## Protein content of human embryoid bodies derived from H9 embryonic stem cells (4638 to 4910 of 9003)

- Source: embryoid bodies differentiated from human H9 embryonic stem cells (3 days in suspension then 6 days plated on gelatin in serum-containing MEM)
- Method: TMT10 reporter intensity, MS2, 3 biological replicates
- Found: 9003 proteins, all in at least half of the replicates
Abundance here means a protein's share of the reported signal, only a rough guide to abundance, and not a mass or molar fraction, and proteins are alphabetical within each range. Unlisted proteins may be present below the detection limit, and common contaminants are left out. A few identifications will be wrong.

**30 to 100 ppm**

| Gene name | Name |
| --- | --- |
| A1BG | Alpha-1B-glycoprotein |
| ABAT | 4-aminobutyrate aminotransferase, mitochondrial |
| ADPGK | ADP-dependent glucokinase |
| AKT3 | RAC-gamma serine/threonine-protein kinase |
| ALAD | Delta-aminolevulinic acid dehydratase |
| AMDHD2 | N-acetylglucosamine-6-phosphate deacetylase |
| ANKRD50 | Ankyrin repeat domain-containing protein 50 |
| ANTXR1 | Anthrax toxin receptor 1 |
| APIP | Methylthioribulose-1-phosphate dehydratase |
| ARB2A | Cotranscriptional regulator ARB2A |
| ARL6IP4 | ADP-ribosylation factor-like protein 6-interacting protein 4 |
| ARPC1B | Actin-related protein 2/3 complex subunit 1B |
| ART4 | Ecto-ADP-ribosyltransferase 4 |
| ATAD5 | ATPase family AAA domain-containing protein 5 |
| ATG5 | Autophagy protein 5 |
| ATP6V0A2 | V-type proton ATPase 116 kDa subunit a 2 |
| ATP6V1D | V-type proton ATPase subunit D |
| B4GALT4 | Beta-1,4-galactosyltransferase 4 |
| BAG1 | BAG family molecular chaperone regulator 1 |
| BCKDK | Branched-chain alpha-ketoacid dehydrogenase kinase |
| BCL9 | B-cell CLL/lymphoma 9 protein |
| BECN1 | Beclin-1 |
| BIN3 | Bridging integrator 3 |
| BRCA2 | Breast cancer type 2 susceptibility protein |
| C11orf54 | Ester hydrolase C11orf54 |
| C11orf68 | UPF0696 protein C11orf68 |
| CARHSP1 | Calcium-regulated heat-stable protein 1 |
| CAVIN3 | Caveolae-associated protein 3 |
| CCDC71L | Coiled-coil domain-containing protein 71L |
| CCNL1 | Cyclin-L1 |
| CCNL2 | Cyclin-L2 |
| CCNT1 | Cyclin-T1 |
| CDC26 | Anaphase-promoting complex subunit CDC26 |
| CDH3 | Cadherin-3 |
| CDIPT | CDP-diacylglycerol--inositol 3-phosphatidyltransferase |
| CDK5RAP1 | Mitochondrial tRNA methylthiotransferase CDK5RAP1 |
| CDS2 | Phosphatidate cytidylyltransferase 2 |
| CEP250 | Centrosome-associated protein CEP250 |
| CETN3 | Centrin-3 |
| CHMP6 | Charged multivesicular body protein 6 |
| CHP1 | Calcineurin B homologous protein 1 |
| CIR1 | Corepressor interacting with RBPJ 1 |
| CLCN3 | H(+)/Cl(-) exchange transporter 3 |
| CLEC3B | Tetranectin |
| CLGN | Calmegin |
| CLP1 | Polyribonucleotide 5'-hydroxyl-kinase Clp1 |
| CNPY4 | Protein canopy homolog 4 |
| CNTFR | Ciliary neurotrophic factor receptor subunit alpha |
| COMMD7 | COMM domain-containing protein 7 |
| CRB2 | Protein crumbs homolog 2 |
| CRYM | Ketimine reductase mu-crystallin |
| CSNK1D | Casein kinase I isoform delta |
| CYTH2 | Cytohesin-2 |
| DGCR8 | Microprocessor complex subunit DGCR8 |
| DHRS1 | Dehydrogenase/reductase SDR family member 1 |
| DOCK9 |  |
| DPP7 | Dipeptidyl peptidase 2 |
| DSCC1 | Sister chromatid cohesion protein DCC1 |
| EGLN1 | Egl nine homolog 1 |
| EI24 | Etoposide-induced protein 2.4 homolog |
| EIF1AD | Probable RNA-binding protein EIF1AD |
| ELAVL2/ELAVL4 | ELAV-like protein 2 |
| EMC2 | ER membrane protein complex subunit 2 |
| EMILIN3 | EMILIN-3 |
| ERCC5 | DNA excision repair protein ERCC-5 |
| ERICH1 | Glutamate-rich protein 1 |
| EXTL2 | Exostosin-like 2 |
| FAM133B/FAM133A | Protein FAM133B |
| FAM193B | Protein FAM193B |
| FAM83H | Protein FAM83H |
| FARS2 | Phenylalanine--tRNA ligase, mitochondrial |
| FBXO38 | F-box only protein 38 |
| FCHO2 | F-BAR domain only protein 2 |
| FHL3 | Four and a half LIM domains protein 3 |
| FIGN | Fidgetin |
| FLYWCH2 | FLYWCH family member 2 |
| FOXK2 | Forkhead box protein K2 |
| FUCA1 | Tissue alpha-L-fucosidase |
| FUNDC2 | FUN14 domain-containing protein 2 |
| GABPB1 | GA-binding protein subunit beta-1 |
| GALNS | N-acetylgalactosamine-6-sulfatase |
| GALNT12 | Polypeptide N-acetylgalactosaminyltransferase 12 |
| GATD1 | Glutamine amidotransferase-like class 1 domain-containing protein 1 |
| GCLM | Glutamate--cysteine ligase regulatory subunit |
| GGA1 | ADP-ribosylation factor-binding protein GGA1 |
| GLUL | Glutamine synthetase |
| GMEB1 | Glucocorticoid modulatory element-binding protein 1 |
| GNAQ | Guanine nucleotide-binding protein G(q) subunit alpha |
| GNB4 | Guanine nucleotide-binding protein subunit beta-4 |
| GOSR1 | Golgi SNAP receptor complex member 1 |
| GSK3A | Glycogen synthase kinase-3 alpha |
| GTF2H3 | General transcription factor IIH subunit 3 |
| GTPBP2 | GTP-binding protein 2 |
| HIKESHI | Protein Hikeshi |
| HLCS | Biotin--protein ligase |
| HNMT | Histamine N-methyltransferase |
| HPS3 | BLOC-2 complex member HPS3 |
| IFIT1 | Antiviral innate immune response effector IFIT1 |
| IGFBP7 | Insulin-like growth factor-binding protein 7 |
| ING4 | Inhibitor of growth protein 4 |
| INTS14 | Integrator complex subunit 14 |
| IPO13 | Importin-13 |
| ITPRID2 | Protein ITPRID2 |
| KATNAL1 | Katanin p60 ATPase-containing subunit A-like 1 |
| KATNB1 | Katanin p80 WD40 repeat-containing subunit B1 |
| KBTBD4 | Kelch repeat and BTB domain-containing protein 4 |
| KCTD12 | BTB/POZ domain-containing protein KCTD12 |
| KDM2A | Lysine-specific demethylase 2A |
| KHDRBS2 | KH domain-containing, RNA-binding, signal transduction-associated protein 2 |
| KIF13B | Kinesin-like protein KIF13B |
| LAMTOR2 | Ragulator complex protein LAMTOR2 |
| LDB1 | LIM domain-binding protein 1 |
| LENG8 | Leukocyte receptor cluster member 8 |
| LGALSL | Galectin-related protein |
| LRIG2 | Leucine-rich repeats and immunoglobulin-like domains protein 2 |
| LTBP2 | Latent-transforming growth factor beta-binding protein 2 |
| LYRM4 | LYR motif-containing protein 4 |
| MAEA | E3 ubiquitin-protein transferase MAEA |
| MAIP1 | m-AAA protease-interacting protein 1, mitochondrial |
| MAML1 | Mastermind-like protein 1 |
| MAN1A2 | Mannosyl-oligosaccharide 1,2-alpha-mannosidase IB |
| MBTD1 | MBT domain-containing protein 1 |
| MCAT | Malonyl-CoA-acyl carrier protein transacylase, mitochondrial |
| MCRIP1 | Mapk-regulated corepressor-interacting protein 1 |
| MED15 | Mediator of RNA polymerase II transcription subunit 15 |
| MED22 | Mediator of RNA polymerase II transcription subunit 22 |
| MED29 | Mediator of RNA polymerase II transcription subunit 29 |
| METTL5 | rRNA N(6)-adenosine-methyltransferase METTL5 |
| MFF | Mitochondrial fission factor |
| MGST1 | Microsomal glutathione S-transferase 1 |
| Mgu | Uroporphyrinogen-III synthase |
| MIER1 | Mesoderm induction early response protein 1 |
| MIS12 | Protein MIS12 homolog |
| MLYCD | Malonyl-CoA decarboxylase, mitochondrial |
| MOB2 | MOB kinase activator 2 |
| MOXD1 | DBH-like monooxygenase protein 1 |
| MRPL51 | Large ribosomal subunit protein mL51 |
| MRPL52 | Large ribosomal subunit protein mL52 |
| MRPS16 | Small ribosomal subunit protein bS16m |
| MSRB3 | Peptide-methionine (R)-S-oxide reductase |
| MYD88 | Myeloid differentiation primary response protein MyD88 |
| NADK2 | NAD kinase 2, mitochondrial |
| NAT14 | Probable N-acetyltransferase 14 |
| NDE1 | Nuclear distribution protein nudE homolog 1 |
| NDRG2 | Protein NDRG2 |
| NDUFAF7 | Protein arginine methyltransferase NDUFAF7, mitochondrial |
| NDUFB11 | NADH dehydrogenase [ubiquinone] 1 beta subcomplex subunit 11, mitochondrial |
| NDUFB3 | NADH dehydrogenase [ubiquinone] 1 beta subcomplex subunit 3 |
| NDUFB5 | NADH dehydrogenase [ubiquinone] 1 beta subcomplex subunit 5, mitochondrial |
| NDUFS5 | NADH dehydrogenase [ubiquinone] iron-sulfur protein 5 |
| NDUFS6 | NADH dehydrogenase [ubiquinone] iron-sulfur protein 6, mitochondrial |
| NHERF2 | Na(+)/H(+) exchange regulatory cofactor NHE-RF2 |
| NME3 | Nucleoside diphosphate kinase 3 |
| NME4 | Nucleoside diphosphate kinase, mitochondrial |
| NOA1 | Nitric oxide-associated protein 1 |
| NR2F2 | COUP transcription factor 2 |
| NRM | Nurim |
| NSMCE2 | E3 SUMO-protein ligase NSE2 |
| NT5C3B | 7-methylguanosine phosphate-specific 5'-nucleotidase |
| NUBP1 | Cytosolic Fe-S cluster assembly factor NUBP1 |
| NUDT15 | Nucleotide triphosphate diphosphatase NUDT15 |
| NUMB | Protein numb homolog |
| NUP42 | Nucleoporin NUP42 |
| OBSL1 | Obscurin-like protein 1 |
| PAM | Peptidyl-glycine alpha-amidating monooxygenase |
| PAXIP1 | PAX-interacting protein 1 |
| PDE5A | cGMP-specific 3',5'-cyclic phosphodiesterase |
| PDLIM2 | PDZ and LIM domain protein 2 |
| PDSS2 | All trans-polyprenyl-diphosphate synthase PDSS2 |
| PEF1 | Peflin |
| PEX11B | Peroxisomal membrane protein 11B |
| PEX3 | Peroxisomal biogenesis factor 3 |
| PEX5 | Peroxisomal targeting signal 1 receptor |
| PFKFB3 | 6-phosphofructo-2-kinase/fructose-2,6-bisphosphatase 3 |
| PGGT1B | Geranylgeranyl transferase type-1 subunit beta |
| PHC1 | Polyhomeotic-like protein 1 |
| PICK1 | PRKCA-binding protein |
| PIKFYVE | 1-phosphatidylinositol 3-phosphate 5-kinase |
| PKD2 | Polycystin-2 |
| PLBD1 | Phospholipase B-like 1 |
| PLEKHA1 | Pleckstrin homology domain-containing family A member 1 |
| POLE2 | DNA polymerase epsilon subunit 2 |
| POLR1F | DNA-directed RNA polymerase I subunit RPA43 |
| PPOX | Protoporphyrinogen oxidase |
| PRKD2 | Serine/threonine-protein kinase D2 |
| PRPS2 | Ribose-phosphate pyrophosphokinase 2 |
| PTER | N-acetyltaurine hydrolase |
| PTGS1 | Prostaglandin G/H synthase 1 |
| PTPRS | Receptor-type tyrosine-protein phosphatase S |
| RAB11FIP5 | Rab11 family-interacting protein 5 |
| RAB25 | Ras-related protein Rab-25 |
| RALB | Ras-related protein Ral-B |
| RANBP9 | Ran-binding protein 9 |
| RASSF2 | Ras association domain-containing protein 2 |
| RAVER2 | Ribonucleoprotein PTB-binding 2 |
| RAX | Retinal homeobox protein Rx |
| RBM45 | RNA-binding protein 45 |
| RBMXL1 | RNA binding motif protein, X-linked-like-1 |
| RBSN | Rabenosyn-5 |
| RBX1 | E3 ubiquitin-protein ligase RBX1 |
| RETSAT | All-trans-retinol 13,14-reductase |
| RHOG | Rho-related GTP-binding protein RhoG |
| RIC8B | Chaperone Ric-8B |
| RING1 | E3 ubiquitin-protein ligase RING1 |
| RMND1 | Required for meiotic nuclear division protein 1 homolog |
| RNF113A | E3 ubiquitin-protein ligase RNF113A |
| RPE | Ribulose-phosphate 3-epimerase |
| RSRC1 | Serine/Arginine-related protein 53 |
| RTN4IP1 | NAD(P)H oxidoreductase RTN4IP1, mitochondrial |
| S100A16 | Protein S100-A16 |
| SCD | Stearoyl-CoA desaturase |
| SCLY | Selenocysteine lyase |
| SENP6 | Sentrin-specific protease 6 |
| SFXN3 | Sideroflexin-3 |
| SH3PXD2A | SH3 and PX domain-containing protein 2A |
| SIK3 | Serine/threonine-protein kinase SIK3 |
| SIX4 | Homeobox protein SIX4 |
| SKP2 | S-phase kinase-associated protein 2 |
| SLC29A1 | Equilibrative nucleoside transporter 1 |
| SLC30A1 | Proton-coupled zinc antiporter SLC30A1 |
| SLX9 | Ribosome biogenesis protein SLX9 homolog |
| SMAD3 | Mothers against decapentaplegic homolog 3 |
| SOX3 | Transcription factor SOX-3 |
| SSBP3 | Single-stranded DNA-binding protein 3 |
| STARD7 | StAR-related lipid transfer protein 7, mitochondrial |
| STEEP1 | STING ER exit protein |
| STIM2 | Stromal interaction molecule 2 |
| STX16 | Syntaxin-16 |
| STX3 | Syntaxin-3 |
| SUCO | SUN domain-containing ossification factor |
| SV2A | Synaptic vesicle glycoprotein 2A |
| SYT6 | Synaptotagmin-6 |
| TAMM41 | Phosphatidate cytidylyltransferase, mitochondrial |
| TANGO6 | Transport and Golgi organization protein 6 homolog |
| TBC1D2 | TBC1 domain family member 2A |
| TBL1X | F-box-like/WD repeat-containing protein TBL1X |
| TCIRG1 | V-type proton ATPase 116 kDa subunit a 3 |
| TDP2 | Tyrosyl-DNA phosphodiesterase 2 |
| TDRD7 | Tudor domain-containing protein 7 |
| TFB2M | Dimethyladenosine transferase 2, mitochondrial |
| TIMM10 | Mitochondrial import inner membrane translocase subunit Tim10 |
| TIMM9 | Mitochondrial import inner membrane translocase subunit Tim9 |
| TMED8 | Protein TMED8 |
| TNIK | TRAF2 and NCK-interacting protein kinase |
| TOE1 | Target of EGR1 protein 1 |
| TOP3B | DNA topoisomerase 3-beta-1 |
| TP53I11 | Tumor protein p53-inducible protein 11 |
| TRIM21 | E3 ubiquitin-protein ligase TRIM21 |
| TRIM3 | Tripartite motif-containing protein 3 |
| TRIR | Telomerase RNA component interacting RNase |
| TRMT2A | tRNA (uracil-5-)-methyltransferase homolog A |
| TSEN34 | tRNA-splicing endonuclease subunit Sen34 |
| UBE2J1 | Ubiquitin-conjugating enzyme E2 J1 |
| UBL4A | Ubiquitin-like protein 4A |
| UBN2 | Ubinuclein-2 |
| UBP1 | Upstream-binding protein 1 |
| VARS2 | Valine--tRNA ligase, mitochondrial |
| VASN | Vasorin |
| VIPAS39 | Spermatogenesis-defective protein 39 homolog |
| VPS72 | Vacuolar protein sorting-associated protein 72 homolog |
| VWA1 | von Willebrand factor A domain-containing protein 1 |
| WDR41 | WD repeat-containing protein 41 |
| WDR45B | WD repeat domain phosphoinositide-interacting protein 3 |
| WDR89 | WD repeat-containing protein 89 |
| WDR91 | WD repeat-containing protein 91 |
| WLS | Protein wntless homolog |
| YRDC | Threonylcarbamoyl-AMP synthase |
| ZFP36L1 | mRNA decay activator protein ZFP36L1 |
| ZHX2 | Zinc fingers and homeoboxes protein 2 |
| ZNF346 | Zinc finger protein 346 |
| ZNF384 | Zinc finger protein 384 |
| ZNF579 | Zinc finger protein 579 |
| ZNHIT6 | Box C/D snoRNA protein 1 |